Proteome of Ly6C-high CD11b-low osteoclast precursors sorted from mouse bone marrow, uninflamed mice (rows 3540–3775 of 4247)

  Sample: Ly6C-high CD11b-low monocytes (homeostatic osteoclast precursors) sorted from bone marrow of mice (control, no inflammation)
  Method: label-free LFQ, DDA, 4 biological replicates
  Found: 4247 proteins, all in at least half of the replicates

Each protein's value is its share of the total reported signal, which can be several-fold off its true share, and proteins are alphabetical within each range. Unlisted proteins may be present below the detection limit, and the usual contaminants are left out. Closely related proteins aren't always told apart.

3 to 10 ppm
Abca9 (ATP-binding cassette sub-family A member 9) [Q8K449]; Abcf3 (ATP-binding cassette sub-family F member 3) [Q8K268]; Adar (Double-stranded RNA-specific adenosine deaminase) [Q99MU3]; Aebp2 (Zinc finger protein AEBP2) [Q9Z248]; Ahsa2 (Activator of 90 kDa heat shock protein ATPase homolog 2) [Q8N9S3]; Akna (Microtubule organization protein AKNA) [Q80VW7]; Alkbh3 (Alpha-ketoglutarate-dependent dioxygenase alkB homolog 3) [Q8K1E6]; Arfgef2 (Brefeldin A-inhibited guanine nucleotide-exchange protein 2) [A2A5R2]; Arhgap18 (Rho GTPase-activating protein 18) [Q8K0Q5]; Arid4a (AT-rich interactive domain-containing protein 4A) [F8VPQ2]; Armc6 (Armadillo repeat-containing protein 6) [Q8BNU0]; Arrdc1 (Arrestin domain-containing protein 1) [Q99KN1]; Atad5 (ATPase family AAA domain-containing protein 5) [Q4QY64]; Atg5 (Autophagy protein 5) [Q99J83]; Baz2a (Bromodomain adjacent to zinc finger domain protein 2A) [Q91YE5]; Bloc1s4 (Biogenesis of lysosome-related organelles complex 1 subunit 4) [Q8VED2]; Brd8 (Bromodomain-containing protein 8) [Q8R3B7]; Cactin (Splicing factor Cactin) [Q9CS00]; Cask (Peripheral plasma membrane protein CASK) [O70589]; Cbr4 (3-oxoacyl-[acyl-carrier-protein] reductase) [Q91VT4]; Ccm2 (Cerebral cavernous malformations protein 2 homolog) [Q8K2Y9]; Ccna2 (Cyclin-A2) [P51943].
Ccnh (Cyclin-H) [Q61458]; Ccr2 (C-C chemokine receptor type 2) [P51683]; Cd84 (SLAM family member 5) [Q18PI6]; Cdc26 (Anaphase-promoting complex subunit CDC26) [Q99JP4]; Cdca5 (Sororin) [Q9CPY3]; Cdca7 (Cell division cycle-associated protein 7) [Q9D0M2]; Cenpa (Histone H3-like centromeric protein A) [O35216]; Cenpf (Centromere protein F) [E9Q3P4]; Chd8 (Chromodomain-helicase-DNA-binding protein 8) [Q09XV5]; Chek2 (Serine/threonine-protein kinase Chk2) [Q9Z265]; Chkb (Choline/ethanolamine kinase) [O55229]; Chmp2b (Charged multivesicular body protein 2b) [Q8BJF9]; Chrac1 (Chromatin accessibility complex protein 1) [Q9JKP8]; Ciao3 (Cytosolic iron-sulfur assembly component 3) [Q7TMW6]; Ckm (Creatine kinase M-type) [P07310]; Cln6 (Ceroid-lipofuscinosis, neuronal 6) [Q3U466]; Cnnm4 (Metal transporter CNNM4) [Q69ZF7]; Cog6 (Conserved oligomeric Golgi complex subunit 6) [Q8R3I3]; Cog8 (Conserved oligomeric Golgi complex subunit 8) [Q9JJA2]; Commd8 (COMM domain-containing protein 8) [Q9CZG3]; Cpne2 (Copine-2) [P59108]; Cryz (Quinone oxidoreductase) [P47199].
Csf2ra (Granulocyte-macrophage colony-stimulating factor receptor subunit alpha) [Q00941]; Cwf19l1 (CWF19-like protein 1) [Q8CI33]; Cyp39a1 (24-hydroxycholesterol 7-alpha-hydroxylase) [Q9JKJ9]; Dctn5 (Dynactin subunit 5) [Q9QZB9]; Ddx10 (Probable ATP-dependent RNA helicase DDX10) [Q80Y44]; Ddx31 (ATP-dependent DNA helicase DDX31) [Q6NZQ2]; Dennd10 (DENN domain-containing protein 10) [Q9D8N2]; Derl1 (Derlin-1) [Q99J56]; Dgcr8 (Microprocessor complex subunit DGCR8) [Q9EQM6]; Dhx58 (ATP-dependent RNA helicase DHX58) [Q99J87]; Dmap1 (DNA methyltransferase 1-associated protein 1) [Q9JI44]; Dnajc17 (DnaJ homolog subfamily C member 17) [Q91WT4]; Dok1 (Docking protein 1) [P97465]; Dolpp1 (Dolichyldiphosphatase 1) [Q9JMF7]; Dph2 (2-(3-amino-3-carboxypropyl)histidine synthase subunit 2) [Q9CR25]; Dusp3 (Dual specificity protein phosphatase 3) [Q9D7X3]; Efr3a (Protein EFR3 homolog A) [Q8BG67]; Eif4e2 (Eukaryotic translation initiation factor 4E type 2) [Q8BMB3]; Epsti1 (Epithelial-stromal interaction protein 1) [Q8VDI1]; Ergic1 (Endoplasmic reticulum-Golgi intermediate compartment protein 1) [Q9DC16]; Exoc1 (Exocyst complex component 1) [Q8R3S6]; Fam114a2 (Protein FAM114A2) [Q8VE88].
Fbln1 (Fibulin-1) [Q08879]; Fhip2a (FHF complex subunit HOOK interacting protein 2A) [Q8CDM8]; Flad1 (FAD synthase) [Q8R123]; Fubp3 (Far upstream element (FUSE) binding protein 3) [Q3TIX6]; Fundc2 (FUN14 domain-containing protein 2) [Q9D6K8]; Gga3 (ADP-ribosylation factor-binding protein GGA3) [Q8BMI3]; Gstz1 (Maleylacetoacetate isomerase) [Q9WVL0]; Gtf3c4 (General transcription factor 3C polypeptide 4) [Q8BMQ2]; Hdac6 (Protein deacetylase HDAC6) [Q9Z2V5]; Heatr5a (HEAT repeat-containing protein 5A) [Q5PRF0]; Hira (Protein HIRA) [Q61666]; Hmg20a (High mobility group protein 20A) [Q9DC33]; Hmgcs1 (Hydroxymethylglutaryl-CoA synthase, cytoplasmic) [Q8JZK9]; Hps5 (BLOC-2 complex member HPS5) [P59438]; Hs1bp3 (HCLS1-binding protein 3) [Q3TC93]; Hsd17b8 ((3R)-3-hydroxyacyl-CoA dehydrogenase) [P50171]; Ifih1 (Interferon-induced helicase C domain-containing protein 1) [Q8R5F7]; Igtp (Immunity-related GTPase family M protein 3) [Q9DCE9]; Ikbkg (NF-kappa-B essential modulator) [O88522]; Impdh1 (Inosine-5'-monophosphate dehydrogenase 1) [P50096]; Inpp5b (Type II inositol 1,4,5-trisphosphate 5-phosphatase) [Q8K337]; Ints11 (Integrator complex subunit 11) [Q9CWS4].
Ireb2 (Iron-responsive element-binding protein 2) [Q811J3]; Jmjd1c (Probable JmjC domain-containing histone demethylation protein 2C) [Q69ZK6]; Khdc4 (KH homology domain-containing protein 4) [Q3TCX3]; Kif20a (Kinesin-like protein KIF20A) [P97329]; Kmt5c (Histone-lysine N-methyltransferase KMT5C) [Q6Q783]; Ktn1 (Kinectin) [Q61595]; Lactb2 (Endoribonuclease LACTB2) [Q99KR3]; Lancl1 (Glutathione S-transferase LANCL1) [O89112]; Lcmt1 (Leucine carboxyl methyltransferase 1) [A0A0U1RNF2]; Limk2 (LIM domain kinase 2) [O54785]; Lin7c (Protein lin-7 homolog C) [O88952]; Lztfl1 (Leucine zipper transcription factor-like protein 1) [Q9JHQ5]; Maoa (Amine oxidase [flavin-containing] A) [Q64133]; Map3k5 (Mitogen-activated protein kinase kinase kinase 5) [O35099]; Mcu (Calcium uniporter protein, mitochondrial) [Q3UMR5]; Mecp2 (Methyl-CpG-binding protein 2) [Q9Z2D6]; Med12 (Mediator of RNA polymerase II transcription subunit 12) [A2AGH6]; Med14 (Mediator of RNA polymerase II transcription subunit 14) [A2ABV5]; Med16 (Mediator of RNA polymerase II transcription subunit 16) [Q6PGF3]; Men1 (Menin) [O88559]; Mettl13 (eEF1A lysine and N-terminal methyltransferase) [Q91YR5]; Micos13 (MICOS complex subunit MIC13) [Q8R404].
Micu2 (Calcium uptake protein 2, mitochondrial) [Q8CD10]; Minpp1 (Multiple inositol polyphosphate phosphatase 1) [Q9Z2L6]; Mkln1 (Muskelin) [O89050]; Mmgt1 (ER membrane protein complex subunit 5) [Q8K273]; Mms22l (Protein MMS22-like) [B1AUR6]; Mnat1 (CDK-activating kinase assembly factor MAT1) [P51949]; Mocos (Molybdenum cofactor sulfurase) [Q14CH1]; Mospd3 (Motile sperm domain-containing protein 3) [Q8BGG6]; Mrpl16 (Large ribosomal subunit protein uL16m) [Q99N93]; Mrpl23 (Large ribosomal subunit protein uL23m) [O35972]; Mrpl24 (Large ribosomal subunit protein uL24m) [Q9CQ06]; Mrpl3 (Large ribosomal subunit protein uL3m) [Q99N95]; Mrpl30 (Large ribosomal subunit protein uL30m) [Q9D7N6]; Mrpl55 (Large ribosomal subunit protein mL55) [Q9CZ83]; Mrps7 (Small ribosomal subunit protein uS7m) [Q80X85]; Mrrf (Ribosome-recycling factor, mitochondrial) [Q9D6S7]; Mtnd5 (NADH-ubiquinone oxidoreductase chain 5) [P03921]; Mvd (Diphosphomevalonate decarboxylase) [Q99JF5]; Naf1 (H/ACA ribonucleoprotein complex non-core subunit NAF1) [Q3UMQ8]; Nbas (Neuroblastoma amplified sequence) [E9Q411]; Ndufaf2 (NADH dehydrogenase [ubiquinone] 1 alpha subcomplex assembly factor 2) [Q59J78]; Ndufb1 (NADH dehydrogenase [ubiquinone] 1 beta subcomplex subunit 1) [P0DN34].
Nedd4l (E3 ubiquitin-protein ligase NEDD4-like) [Q8CFI0]; Nisch (Nischarin) [Q80TM9]; Nlrp1a (NACHT, LRR and PYD domains-containing protein 1a) [Q2LKU9]; Noc3l (Nucleolar complex protein 3 homolog) [Q8VI84]; Nol7 (U3 small nucleolar RNA-associated protein NOL7) [Q9D7Z3]; Notch2 (Neurogenic locus notch homolog protein 2) [O35516]; Nsmce1 (Non-structural maintenance of chromosomes element 1 homolog) [Q9D720]; Nsrp1 (Nuclear speckle splicing regulatory protein 1) [Q5NCR9]; Nt5c3b (7-methylguanosine phosphate-specific 5'-nucleotidase) [Q3UFY7]; Nudt9 (ADP-ribose pyrophosphatase, mitochondrial) [Q8BVU5]; Oxsm (3-oxoacyl-[acyl-carrier-protein] synthase, mitochondrial) [Q9D404]; Parg (Poly(ADP-ribose) glycohydrolase) [O88622]; Pask (PAS domain-containing serine/threonine-protein kinase) [Q8CEE6]; Paxip1 (PAX-interacting protein 1) [Q6NZQ4]; Pbxip1 (Pre-B-cell leukemia transcription factor-interacting protein 1) [Q3TVI8]; Pex11b (Peroxisomal membrane protein 11B) [Q9Z210]; Plcb1 (1-phosphatidylinositol 4,5-bisphosphate phosphodiesterase beta-1) [Q9Z1B3]; Plcb3 (1-phosphatidylinositol 4,5-bisphosphate phosphodiesterase beta-3) [P51432]; Poglut3 (Protein O-glucosyltransferase 3) [G5E897]; Polr2d (DNA-directed RNA polymerase II subunit RPB4) [Q9D7M8]; Pou2f2 (POU domain, class 2, transcription factor 2) [Q00196]; Ppt1 (Palmitoyl-protein thioesterase 1) [O88531].
Prc1 (Protein regulator of cytokinesis 1) [Q99K43]; Prkrip1 (PRKR-interacting protein 1) [Q9CWV6]; Prodh (Proline dehydrogenase 1, mitochondrial) [Q9WU79]; Prorsd1 (Prolyl-tRNA synthetase associated domain-containing protein 1) [Q9D820]; Psme4 (Proteasome activator complex subunit 4) [Q5SSW2]; Psmg4 (Proteasome assembly chaperone 4) [P0C7N9]; Ptgr3 (Prostaglandin reductase-3) [Q8BGC4]; Ptgs1 (Prostaglandin G/H synthase 1) [P22437]; Ptpn23 (Tyrosine-protein phosphatase non-receptor type 23) [Q6PB44]; Pus1 (Pseudouridylate synthase 1 homolog) [Q9WU56]; Pwp1 (Periodic tryptophan protein 1 homolog) [Q99LL5]; Rbm38/Rbm24 (RNA-binding protein 38) [Q62176]; Rbm47 (RNA-binding protein 47) [Q91WT8]; Rbm5 (RNA-binding protein 5) [Q91YE7]; Rcn2 (Reticulocalbin-2) [Q8BP92]; Recql (ATP-dependent DNA helicase Q1) [Q9Z129]; Retreg3 (Reticulophagy regulator 3) [Q9CQV4]; Rfx1 (MHC class II regulatory factor RFX1) [P48377]; Rhot1 (Mitochondrial Rho GTPase 1) [Q8BG51]; Rhot2 (Mitochondrial Rho GTPase 2) [Q8JZN7]; Rmc1 (Regulator of MON1-CCZ1 complex) [Q8VC42]; Rnf126 (E3 ubiquitin-protein ligase RNF126) [Q91YL2].
Rngtt (mRNA-capping enzyme) [O55236]; Rraga/Rragb (Ras-related GTP-binding protein A) [Q80X95]; Rragc/Rragd (Ras-related GTP-binding protein C) [Q99K70]; Rsbn1l (Round spermatid basic protein 1-like) [D3Z0K6]; Rsrc2 (Arginine/serine-rich coiled-coil protein 2) [A2RTL5]; Rxrb (Retinoic acid receptor RXR-beta) [P28704]; Samd1 (Sterile alpha motif domain-containing protein 1) [D3YXK1]; Sh3pxd2b (SH3 and PX domain-containing protein 2B) [A2AAY5]; Sil1 (Nucleotide exchange factor SIL1) [Q9EPK6]; Slain2 (SLAIN motif-containing protein 2) [Q8CI08]; Slbp (Histone RNA hairpin-binding protein) [P97440]; Slc30a5 (Proton-coupled zinc antiporter SLC30A5) [Q8R4H9]; Smarcad1 (SWI/SNF-related matrix-associated actin-dependent regulator of chromatin subfamily A containing DEAD/H box 1) [Q04692]; Smc5 (Structural maintenance of chromosomes protein 5) [Q8CG46]; Snx17 (Sorting nexin-17) [Q8BVL3]; Snx20 (Sorting nexin-20) [Q9D2Y5]; Snx30 (Sorting nexin-30) [Q8CE50]; Srd5a3 (Polyprenal reductase) [Q9WUP4]; Stambp (STAM-binding protein) [Q9CQ26]; Sugp1 (SURP and G-patch domain-containing protein 1) [Q8CH02]; Sumf2 (Inactive C-alpha-formylglycine-generating enzyme 2) [Q8BPG6]; Taf5 (Transcription initiation factor TFIID subunit 5) [Q8C092].
Taf6 (Transcription initiation factor TFIID subunit 6) [Q62311]; Tapbpl (Tapasin-related protein) [Q8VD31]; Tbc1d22a (TBC1 domain family member 22A) [Q8R5A6]; Tbcc (Tubulin-specific chaperone C) [Q8VCN9]; Tbck (TBC domain-containing protein kinase-like protein) [Q8BM85]; Tex30 (Testis-expressed protein 30) [Q3TUU5]; Tfam (Transcription factor A, mitochondrial) [P40630]; Tgfbrap1 (Transforming growth factor-beta receptor-associated protein 1) [Q3UR70]; Tgtp1/Tgtp2 (T-cell-specific guanine nucleotide triphosphate-binding protein 1) [Q62293]; Tlk1 (Serine/threonine-protein kinase tousled-like 1) [Q8C0V0]; Tmem109 (Voltage-gated monoatomic cation channel TMEM109) [Q3UBX0]; Tmem209 (Transmembrane protein 209) [Q8BRG8]; Tmem263 (Transmembrane protein 263) [Q9DAM7]; Toe1 (Target of EGR1 protein 1) [Q9D2E2]; Tor1a (Torsin-1A) [Q9ER39]; Trappc2l (Trafficking protein particle complex subunit 2-like protein) [Q9JME7]; Trappc4 (Trafficking protein particle complex subunit 4) [Q9ES56]; Trim14 (Tripartite motif-containing protein 14) [Q8BVW3]; Trim56 (E3 ubiquitin-protein ligase TRIM56) [Q80VI1]; Ttc27 (Tetratricopeptide repeat protein 27) [Q8CD92]; Tuba1a/Tuba3a (Tubulin alpha-1A chain) [P68369]; Ubash3a (Ubiquitin-associated and SH3 domain-containing protein A) [Q3V3E1].
Ube2e1 (Ubiquitin-conjugating enzyme E2 E1) [P52482]; Ube2f (NEDD8-conjugating enzyme UBE2F) [Q9CY34]; Ube2o ((E3-independent) E2 ubiquitin-conjugating enzyme UBE2O) [Q6ZPJ3]; Ube2s (Ubiquitin-conjugating enzyme E2 S) [Q921J4]; Ube2v2 (Ubiquitin-conjugating enzyme E2 variant 2) [Q9D2M8]; Use1 (Vesicle transport protein USE1) [Q9CQ56]; Utp15 (U3 small nucleolar RNA-associated protein 15 homolog) [Q8C7V3]; Uvrag (UV radiation resistance-associated protein) [Q8K245]; Vps13a (Intermembrane lipid transfer protein VPS13A) [Q5H8C4]; Vps72 (Vacuolar protein sorting-associated protein 72 homolog) [Q62481]; Washc3 (WASH complex subunit 3) [Q9CR27]; Wdr55 (WD repeat-containing protein 55) [Q9CX97]; Wtap (Pre-mRNA-splicing regulator WTAP) [Q9ER69]; Zfp971 (Zinc finger protein 971) [A2BFG8]; Zmat2 (Zinc finger matrin-type protein 2) [Q9CPW7]; Zyg11b (Protein zyg-11 homolog B) [Q3UFS0].